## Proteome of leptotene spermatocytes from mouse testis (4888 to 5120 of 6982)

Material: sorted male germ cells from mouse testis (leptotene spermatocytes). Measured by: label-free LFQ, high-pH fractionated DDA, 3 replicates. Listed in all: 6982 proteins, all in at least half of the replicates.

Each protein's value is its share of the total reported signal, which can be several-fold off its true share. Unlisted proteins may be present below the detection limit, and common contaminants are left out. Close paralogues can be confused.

gene_name	accession	name	abundance (ppm)	detected_in
Asb3	Q9WV72	Ankyrin repeat and SOCS box protein 3	7.9	3/3
Lgalsl	Q8VED9	Galectin-related protein	7.9	3/3
Patl1	Q3TC46	Protein PAT1 homolog 1	7.9	3/3
Mlycd	Q99J39	Malonyl-CoA decarboxylase, mitochondrial	7.9	3/3
Fastkd5	Q7TMV3	FAST kinase domain-containing protein 5, mitochondrial	7.9	3/3
Mgmt	P26187	Methylated-DNA--protein-cysteine methyltransferase	7.9	3/3
Mettl26	Q9DCS2	Methyltransferase-like 26	7.9	3/3
Pir	Q9D711	Pirin	7.9	3/3
Ccnl2	Q9JJA7	Cyclin-L2	7.9	3/3
Ugt1a7	Q6ZQM8	UDP-glucuronosyltransferase 1A7	7.9	3/3
Smug1	Q6P5C5	Single-strand selective monofunctional uracil DNA glycosylase	7.9	3/3
Tomm6	Q9CQN3	Mitochondrial import receptor subunit TOM6 homolog	7.9	3/3
Bcar1	Q61140	Breast cancer anti-estrogen resistance protein 1	7.9	3/3
Alkbh7	Q9D6Z0	Alpha-ketoglutarate-dependent dioxygenase alkB homolog 7, mitochondrial	7.9	3/3
Prkab2	Q6PAM0	5'-AMP-activated protein kinase subunit beta-2	7.8	3/3
Pms2	P54279	Mismatch repair endonuclease PMS2	7.8	3/3
Srfbp1	Q9CZ91	Serum response factor-binding protein 1	7.8	3/3
Senp8	Q9D2Z4	Sentrin-specific protease 8	7.8	3/3
Trappc2l	Q9JME7	Trafficking protein particle complex subunit 2-like protein	7.8	3/3
Thtpa	Q8JZL3	Thiamine-triphosphatase	7.8	3/3
Vac14	Q80WQ2	Protein VAC14 homolog	7.8	3/3
Tnp2	P11378	Nuclear transition protein 2	7.8	3/3
Marf1	Q8BJ34	Meiosis regulator and mRNA stability factor 1	7.8	3/3
Sorbs1	Q62417	Sorbin and SH3 domain-containing protein 1	7.8	3/3
Prkd2	Q8BZ03	Serine/threonine-protein kinase D2	7.8	3/3
Mettl5	Q8K1A0	rRNA N(6)-adenosine-methyltransferase METTL5	7.8	3/3
Spout1	Q3UHX9	28S rRNA (uridine-N(3))-methyltransferase	7.7	3/3
Chrac1	Q9JKP8	Chromatin accessibility complex protein 1	7.7	3/3
Abcc1	O35379	Multidrug resistance-associated protein 1	7.7	3/3
Cdkn2aipnl	Q9D211	CDKN2AIP N-terminal-like protein	7.7	3/3
Supt7l	Q9CZV5	STAGA complex 65 subunit gamma	7.7	3/3
Dzip3	Q7TPV2	E3 ubiquitin-protein ligase DZIP3	7.7	3/3
Dstyk	Q6XUX1	Dual serine/threonine and tyrosine protein kinase	7.7	3/3
Phospho1	Q8R2H9	Phosphoethanolamine/phosphocholine phosphatase	7.7	3/3
Aebp2	Q9Z248	Zinc finger protein AEBP2	7.6	3/3
Irf3	P70671	Interferon regulatory factor 3	7.6	3/3
Ndufb7	Q9CR61	NADH dehydrogenase [ubiquinone] 1 beta subcomplex subunit 7	7.6	3/3
Palm	Q9Z0P4	Paralemmin-1	7.6	3/3
Caap1	Q8VDY9	Caspase activity and apoptosis inhibitor 1	7.6	3/3
App	P12023	Amyloid-beta precursor protein	7.6	3/3
Taf1b	P97358	TATA box-binding protein-associated factor RNA polymerase I subunit B	7.6	3/3
B1ARW8	B1ARW8	Uncharacterized protein C1orf122 homolog	7.6	3/3
Ubxn8	Q9QZ49	UBX domain-containing protein 8	7.6	2/3
Mboat7	Q8CHK3	Membrane-bound acylglycerophosphatidylinositol O-acyltransferase MBOAT7	7.6	3/3
Pdcd7	Q9WTY1	Programmed cell death protein 7	7.6	3/3
Tcn2	O88968	Transcobalamin-2	7.6	3/3
Fuca1	Q99LJ1	Tissue alpha-L-fucosidase	7.6	3/3
Ext2	P70428	Exostosin-2	7.6	3/3
mt-Co3/Cerk	P00416	Cytochrome c oxidase subunit 3	7.6	3/3
Hycc1	Q6P9N1	Hyccin	7.5	3/3
Tti2	Q8BGV4	TELO2-interacting protein 2	7.5	3/3
Nsa2	Q9CR47	Ribosome biogenesis protein NSA2 homolog	7.5	3/3
Dpy19l1	A6X919	Protein C-mannosyl-transferase DPY19L1	7.5	3/3
Tmem67	Q8BR76	Meckelin	7.5	3/3
Emc6	Q9CQW0	ER membrane protein complex subunit 6	7.5	3/3
Usp1	Q8BJQ2	Ubiquitin carboxyl-terminal hydrolase 1	7.5	3/3
Washc3	Q9CR27	WASH complex subunit 3	7.5	3/3
Sp2	Q9D2H6	Transcription factor Sp2	7.5	3/3
Ikbkg	O88522	NF-kappa-B essential modulator	7.5	3/3
Commd4	Q9CQ02	COMM domain-containing protein 4	7.5	3/3
Rabl2	E9Q9D5	Rab-like protein 2A	7.5	3/3
Hpcal1	P62748	Hippocalcin-like protein 1	7.5	3/3
Tmco6	Q8BQX5	Transmembrane and coiled-coil domain-containing protein 6	7.5	3/3
Prkag1	O54950	5'-AMP-activated protein kinase subunit gamma-1	7.5	3/3
Bbs4	Q8C1Z7	BBSome complex member BBS4	7.5	3/3
Dock2	Q8C3J5	Dedicator of cytokinesis protein 2	7.5	3/3
Cep70	Q6IQY5	Centrosomal protein of 70 kDa	7.4	3/3
Lrrc1	Q80VQ1	Leucine-rich repeat-containing protein 1	7.4	3/3
Fmnl1	Q9JL26	Formin-like protein 1	7.4	3/3
Ercc4	Q9QZD4	DNA repair endonuclease XPF	7.4	3/3
Rrn3	B2RS91	RNA polymerase I-specific transcription initiation factor RRN3	7.4	3/3
Rcn1	Q05186	Reticulocalbin-1	7.4	3/3
Alg13	Q9D8C3	UDP-N-acetylglucosamine transferase subunit ALG13	7.4	3/3
Dcaf17	Q3TUL7	DDB1- and CUL4-associated factor 17	7.4	3/3
Phip	Q8VDD9	PH-interacting protein	7.4	3/3
Sike1	Q9CPR7	Suppressor of IKBKE 1	7.4	3/3
Pagr1a	Q99L02	PAXIP1-associated glutamate-rich protein 1A	7.4	3/3
Ppp3r1	Q63810	Calcineurin subunit B type 1	7.3	3/3
Lrrc41	Q8K1C9	Leucine-rich repeat-containing protein 41	7.3	3/3
Mrpl57	Q9CQF8	Large ribosomal subunit protein mL63	7.3	3/3
Chka	O54804	Choline kinase alpha	7.3	3/3
Smurf2	A2A5Z6	E3 ubiquitin-protein ligase SMURF2	7.3	3/3
Parl	Q5XJY4	Presenilin-associated rhomboid-like protein, mitochondrial	7.3	3/3
Smarcal1	Q8BJL0	SWI/SNF-related matrix-associated actin-dependent regulator of chromatin subfamily A-like protein 1	7.3	3/3
Ubn1	Q4G0F8	Ubinuclein-1	7.3	3/3
Rbmx	Q9WV02	RNA-binding motif protein, X chromosome	7.3	3/3
Ndufaf6	A2AIL4	NADH dehydrogenase (ubiquinone) complex I, assembly factor 6	7.3	3/3
Tmem230	Q8CIB6	Transmembrane protein 230	7.3	3/3
Lxn	P70202	Latexin	7.3	3/3
L3hypdh	Q9CXA2	Trans-L-3-hydroxyproline dehydratase	7.3	3/3
Mtg1	Q8R2R6	Mitochondrial ribosome-associated GTPase 1	7.3	3/3
Mrpl51	Q9CPY1	Large ribosomal subunit protein mL51	7.3	3/3
Ubtd2	Q6PGH0	Ubiquitin domain-containing protein 2	7.3	3/3
Ptgr1	Q91YR9	Prostaglandin reductase 1	7.3	3/3
Cpeb2	Q812E0	Cytoplasmic polyadenylation element-binding protein 2	7.3	3/3
Trappc2	Q9CQP2	Trafficking protein particle complex subunit 2	7.3	3/3
Gtdc1	Q8BW56	tRNA-queuosine alpha-mannosyltransferase	7.3	3/3
Poglut1	Q8BYB9	Protein O-glucosyltransferase 1	7.2	3/3
Sik3	Q6P4S6	Serine/threonine-protein kinase SIK3	7.2	3/3
Pfkm	P47857	ATP-dependent 6-phosphofructokinase, muscle type	7.2	3/3
Tgm2	P21981	Protein-glutamine gamma-glutamyltransferase 2	7.2	3/3
Brca2	P97929	Breast cancer type 2 susceptibility protein homolog	7.2	3/3
Tmem222	Q8BVA2	Transmembrane protein 222	7.2	3/3
Stx16	Q8BVI5	Syntaxin-16	7.2	3/3
Med7	Q9CZB6	Mediator of RNA polymerase II transcription subunit 7	7.2	3/3
Zfp62	Q8C827	Zinc finger protein 62	7.2	3/3
Foxk1	P42128	Forkhead box protein K1	7.2	3/3
Znf541	Q0GGX2	Zinc finger protein 541	7.2	3/3
Ahsa2	Q8N9S3	Activator of 90 kDa heat shock protein ATPase homolog 2	7.2	3/3
Mrpl20	Q9CQL4	Large ribosomal subunit protein bL20m	7.2	3/3
Ppp3cb	P48453	Serine/threonine-protein phosphatase 2B catalytic subunit beta isoform	7.2	3/3
Cenps	Q9D084	Centromere protein S	7.2	3/3
Osbpl2	Q8BX94	Oxysterol-binding protein-related protein 2	7.1	3/3
Snx18	Q91ZR2	Sorting nexin-18	7.1	3/3
Tango6	Q8C3S2	Transport and Golgi organization protein 6 homolog	7.1	3/3
Slc25a32	Q8BMG8	Solute carrier family 25 member 32	7.1	3/3
Pik3cb	Q8BTI9	Phosphatidylinositol 4,5-bisphosphate 3-kinase catalytic subunit beta isoform	7.1	3/3
E9QMW4	E9QMW4	Uncharacterized protein C16orf96 homolog	7.1	2/3
Rnf6	Q9DBU5	E3 ubiquitin-protein ligase RNF6	7.1	3/3
Dtnbp1	Q91WZ8	Dysbindin	7.1	3/3
Slc30a7	Q9JKN1	Zinc transporter 7	7.1	3/3
Smad5	P97454	Mothers against decapentaplegic homolog 5	7.1	3/3
Ap3m2	Q8R2R9	AP-3 complex subunit mu-2	7.1	3/3
Slc29a1	Q9JIM1	Equilibrative nucleoside transporter 1	7	3/3
Fdx1	P46656	Adrenodoxin, mitochondrial	7	3/3
Tmcc1	Q69ZZ6	Transmembrane and coiled-coil domains protein 1	7	3/3
Mtres1	Q9CQF4	Mitochondrial transcription rescue factor 1	7	3/3
Cdc42bpg	Q80UW5	Serine/threonine-protein kinase MRCK gamma	7	3/3
Rad51c	Q924H5	DNA repair protein RAD51 homolog 3	7	3/3
Ppp1r37	Q8BKR5	Protein phosphatase 1 regulatory subunit 37	7	3/3
Sipa1l2	Q80TE4	Signal-induced proliferation-associated 1-like protein 2	7	3/3
Dync2li1	Q8K0T2	Cytoplasmic dynein 2 light intermediate chain 1	7	3/3
Mbtd1	Q6P5G3	MBT domain-containing protein 1	7	3/3
Znf76	Q8BMU0	Zinc finger protein 76	7	3/3
Pttg1	Q9CQJ7	Securin	7	3/3
Esyt1	Q3U7R1	Extended synaptotagmin-1	7	3/3
Ugdh	O70475	UDP-glucose 6-dehydrogenase	7	3/3
Mapkapk5	O54992	MAP kinase-activated protein kinase 5	7	3/3
Tmem65	Q4VAE3	Transmembrane protein 65	7	3/3
Polr2k	Q63871	DNA-directed RNA polymerases I, II, and III subunit RPABC4	7	3/3
Vwa3a	Q3UVV9	von Willebrand factor A domain-containing protein 3A	7	3/3
Senp2	Q91ZX6	Sentrin-specific protease 2	7	3/3
Lrig2	Q52KR2	Leucine-rich repeats and immunoglobulin-like domains protein 2	7	3/3
Eral1	Q9CZU4	GTPase Era, mitochondrial	7	3/3
Cenpo	Q8K015	Centromere protein O	7	3/3
Bcl10	Q9Z0H7	B-cell lymphoma/leukemia 10	6.9	3/3
Wrap73	Q9JM98	WD repeat-containing protein WRAP73	6.9	3/3
Wipf3	P0C7L0	WAS/WASL-interacting protein family member 3	6.9	3/3
Coq8b	Q566J8	Atypical kinase COQ8B, mitochondrial	6.9	3/3
Irf2bpl	Q8K3X4	Probable E3 ubiquitin-protein ligase IRF2BPL	6.9	3/3
Znf428	Q8C1M2	Zinc finger protein 428	6.9	3/3
Wrap53	Q8VC51	Telomerase Cajal body protein 1	6.9	3/3
Inip	Q3TXT3	SOSS complex subunit C	6.9	3/3
Fam120b	Q6RI63	Constitutive coactivator of peroxisome proliferator-activated receptor gamma	6.9	3/3
Ncf2	O70145	Neutrophil cytosol factor 2	6.9	3/3
Ccin	Q8CDE2	Calicin	6.8	3/3
Rab11fip1	Q9D620	Rab11 family-interacting protein 1	6.8	3/3
Klhdc10	Q6PAR0	Kelch domain-containing protein 10	6.8	3/3
P4ha2	Q60716	Prolyl 4-hydroxylase subunit alpha-2	6.8	3/3
Slf1	Q8R3P9	SMC5-SMC6 complex localization factor protein 1	6.8	3/3
Ptdss2	Q9Z1X2	Phosphatidylserine synthase 2	6.8	3/3
Kcnab2	P62482	Voltage-gated potassium channel subunit beta-2	6.8	3/3
Nthl1	O35980	Endonuclease III-like protein 1	6.8	3/3
Lin9	Q8C735	Protein lin-9 homolog	6.8	3/3
Hrob	Q32P12	Homologous recombination OB-fold protein	6.8	3/3
Hap1	O35668	Huntingtin-associated protein 1	6.8	3/3
Cox16	Q9CR63	Cytochrome c oxidase assembly protein COX16 homolog, mitochondrial	6.8	3/3
Bbs5	Q9CZQ9	BBSome complex member BBS5	6.8	3/3
Tasp1	Q8R1G1	Threonine aspartase 1	6.8	3/3
Gnai1	B2RSH2	Guanine nucleotide-binding protein G(i) subunit alpha-1	6.8	3/3
Creg1	O88668	Protein CREG1	6.8	3/3
Bnip3l	Q9Z2F7	BCL2/adenovirus E1B 19 kDa protein-interacting protein 3-like	6.8	2/3
Nckipsd	Q9ESJ4	NCK-interacting protein with SH3 domain	6.8	3/3
Septin5	Q9Z2Q6	Septin-5	6.8	3/3
Phf14	Q9D4H9	PHD finger protein 14	6.7	3/3
Mtmr1	Q9Z2C4	Phosphatidylinositol-3-phosphate phosphatase MTMR1	6.7	3/3
Slc12a9	Q99MR3	Solute carrier family 12 member 9	6.7	3/3
Kiaa1328	Q6NZK5	Protein hinderin	6.7	3/3
Alg9	Q8VDI9	Alpha-1,2-mannosyltransferase ALG9	6.7	3/3
Alkbh3	Q8K1E6	Alpha-ketoglutarate-dependent dioxygenase alkB homolog 3	6.7	3/3
Hsdl1	Q8BTX9	Inactive hydroxysteroid dehydrogenase-like protein 1	6.7	3/3
Nr2c2	P49117	Nuclear receptor subfamily 2 group C member 2	6.7	3/3
Pex10	B1AUE5	Peroxisome biogenesis factor 10	6.7	3/3
Cbx2	P30658	Chromobox protein homolog 2	6.7	3/3
Ak6	Q8VCP8	Adenylate kinase isoenzyme 6	6.7	3/3
Arhgap19	Q8BRH3	Rho GTPase-activating protein 19	6.7	3/3
R3hdm4	Q4VBF2	R3H domain-containing protein 4	6.7	3/3
Rab11fip2	G3XA57	Rab11 family-interacting protein 2	6.7	3/3
Jak1	P52332	Tyrosine-protein kinase JAK1	6.7	3/3
Znf410	Q8BKX7	Zinc finger protein 410	6.7	3/3
Yif1a	Q91XB7	Protein YIF1A	6.6	3/3
Peli1	Q8C669	E3 ubiquitin-protein ligase pellino homolog 1	6.6	3/3
Ss18	Q62280	Protein SSXT	6.6	3/3
Pea15	Q62048	Astrocytic phosphoprotein PEA-15	6.6	3/3
Dcun1d2	Q8BZJ7	DCN1-like protein 2	6.6	3/3
Riox1	Q9JJF3	Ribosomal oxygenase 1	6.6	3/3
Pfkfb4	Q6DTY7	6-phosphofructo-2-kinase/fructose-2,6-bisphosphatase 4	6.6	3/3
Tinf2	Q9QXG9	TERF1-interacting nuclear factor 2	6.6	3/3
Tprkb	Q8QZZ7	EKC/KEOPS complex subunit Tprkb	6.6	3/3
Vps8	Q0P5W1	Vacuolar protein sorting-associated protein 8 homolog	6.6	3/3
Lias	Q99M04	Lipoyl synthase, mitochondrial	6.6	3/3
Tmem131	O70472	Transmembrane protein 131	6.6	3/3
Q9CWU4	Q9CWU4	UPF0690 protein C1orf52 homolog	6.6	3/3
Ubp1	Q811S7	Upstream-binding protein 1	6.6	3/3
Nlrp4f	Q66X05	NACHT, LRR and PYD domains-containing protein 4F	6.6	3/3
Zpbp	Q62522	Zona pellucida-binding protein 1	6.6	3/3
Pdzrn3	Q69ZS0	E3 ubiquitin-protein ligase PDZRN3	6.6	3/3
Nfatc3	P97305	Nuclear factor of activated T-cells, cytoplasmic 3	6.5	3/3
Cfap298	Q8BL95	Cilia- and flagella-associated protein 298	6.5	3/3
Pigo	Q9JJI6	GPI ethanolamine phosphate transferase 3, catalytic subunit	6.5	3/3
Gemin6	Q9CX53	Gem-associated protein 6	6.5	3/3
Vps54	Q5SPW0	Vacuolar protein sorting-associated protein 54	6.5	3/3
Nhej1	Q3KNJ2	Non-homologous end-joining factor 1	6.5	3/3
Tssc4	Q9JHE7	U5 small nuclear ribonucleoprotein TSSC4	6.5	3/3
Ica1	P97411	Islet cell autoantigen 1	6.5	3/3
Wdfy1	E9Q4P1	WD repeat and FYVE domain-containing protein 1	6.5	3/3
Gpd1	P13707	Glycerol-3-phosphate dehydrogenase [NAD(+)], cytoplasmic	6.5	3/3
Rab34	Q64008	Ras-related protein Rab-34	6.5	3/3
Pomt1	Q8R2R1	Protein O-mannosyl-transferase 1	6.5	3/3
Dpy19l2	P0CW70	Probable C-mannosyltransferase DPY19L2	6.5	3/3
Rad54l	P70270	DNA repair and recombination protein RAD54-like	6.5	3/3
Efhd2	Q9D8Y0	EF-hand domain-containing protein D2	6.5	3/3
Mrps33	Q9D2R8	Small ribosomal subunit protein mS33	6.5	3/3
Alpl	P09242	Alkaline phosphatase, tissue-nonspecific isozyme	6.5	3/3
Ark2n	Q8BH50	Protein ARK2N	6.5	3/3
Dnah3	Q8BW94	Dynein axonemal heavy chain 3	6.5	2/3
Fdft1	P53798	Squalene synthase	6.5	3/3
Wwox	Q91WL8	WW domain-containing oxidoreductase	6.5	3/3
Stk39	Q9Z1W9	STE20/SPS1-related proline-alanine-rich protein kinase	6.5	3/3
Kash5	Q80VJ8	Protein KASH5	6.4	3/3
Pum2	Q80U58	Pumilio homolog 2	6.4	3/3
Csnk1g1	Q8BTH8	Casein kinase I isoform gamma-1	6.4	3/3
Slc25a17	O70579	Peroxisomal membrane protein PMP34	6.4	3/3